**CYP26-2 (Peptidyl-prolyl cis-trans isomerase CYP26-2, chloroplastic) in Arabidopsis thaliana**

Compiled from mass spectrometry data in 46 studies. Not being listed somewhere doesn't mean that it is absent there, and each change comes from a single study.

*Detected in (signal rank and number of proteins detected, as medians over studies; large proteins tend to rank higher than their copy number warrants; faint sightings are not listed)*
- seedling	no. 1300 of 4900 (11 studies, middle half 1100 to 2100)
- shoot	no. 1300 of 4400 (5 studies, 1100 to 2000)
- rosette	no. 1200 of 3800 (3 studies, 1100 to 1700)
- leaf	no. 1100 of 2700 (12 studies, middle half 520 to 1600)
- seedling (Arabidopsis thaliana with Actinacidiphila bryophytorum)	no. 1100 of 2400 (1 study)
- seedling (Arabidopsis thaliana with Actinacidiphila cocklensis)	no. 1100 of 2400 (1 study)
- whole plant	no. 1800 of 4800 (4 studies, 1700 to 3000)
- leaf epidermis (Arabidopsis thaliana with Fusarium graminearum)	no. 2300 of 3600 (1 study)
- seed	no. 4300 of 7800 (1 study)

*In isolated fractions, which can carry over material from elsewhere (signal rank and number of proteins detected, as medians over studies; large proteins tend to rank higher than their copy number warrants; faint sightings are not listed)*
- shoot, thylakoids	no. 180 of 2600 (1 study)
- leaf, thylakoid BN-PAGE band 2	no. 100 of 440 (1 study)
- leaf, thylakoid BN-PAGE band 3	no. 97 of 380 (1 study)
- chloroplasts	no. 350 of 3700 (1 study)
- leaf, thylakoid membranes	no. 230 of 1100 (3 studies, 220 to 370)
- leaf, chloroplasts	no. 400 of 1400 (1 study)

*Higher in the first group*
- 48 h white light vs 0 h (etiolated) [whole seedlings of Arabidopsis thaliana Col-0 grown 3 days in the dark]: 6.8× (n=3)
- 72 h white light vs 0 h (etiolated) [whole seedlings of Arabidopsis thaliana Col-0 grown 3 days in the dark]: 8.8× (n=3)
- 96 h white light vs 0 h (etiolated) [whole seedlings of Arabidopsis thaliana Col-0 grown 3 days in the dark]: 11× (n=3)
- carbon starvation vs control with carbon, in atg5 knockout [Arabidopsis thaliana plants]: 1.5× (n=4)

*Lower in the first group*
- cold (5 °C, 7 days) at low light vs 20 °C at standard light, both with dexamethasone [leaves of hydroponically grown Arabidopsis thaliana plants carrying dexamethasone-inducible Agrobacterium ipt (DEX:IPT)]: 5.5×
- pNHP1 line vs wild type [leaves of 28-day-old Arabidopsis thaliana plants]: 1.5× (n=3)
- pNHP2 line vs wild type [leaves of 28-day-old Arabidopsis thaliana plants]: 1.6× (n=3)
- clpc1 mutant vs wild type [seedlings of Arabidopsis thaliana Col-0]: 1.6× (n=3)
- gun1-101 clpc1 double mutant (20 days) vs wild type (11 days) [seedlings of Arabidopsis thaliana Col-0]: 3.5× (n=3)
- 150 mM NaCl for 2 days vs untreated, in Col-0 [seedlings of Arabidopsis thaliana Col-0]: 1.7× (n=3)
- 150 mM NaCl for 2 days vs untreated, in bes1-D [seedlings of Arabidopsis thaliana bes1-D mutant]: 2.7× (n=3)
- var1-1 mutant vs wild type, under cold stress at 12 °C [whole Arabidopsis thaliana plants]: quantified only in WT cold (n=3)

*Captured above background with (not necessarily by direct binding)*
- K48-linked tetraubiquitin pull-down vs monoubiquitin [pull-downs from leaves of four-week-old Arabidopsis thaliana plants 24 h after spraying with 0.5 mM salicylic acid]: 2.1× (n=3)
- M1-linked tetraubiquitin pull-down vs monoubiquitin [pull-downs from leaves of four-week-old Arabidopsis thaliana plants 24 h after spraying with 0.5 mM salicylic acid]: 2.2× (n=3)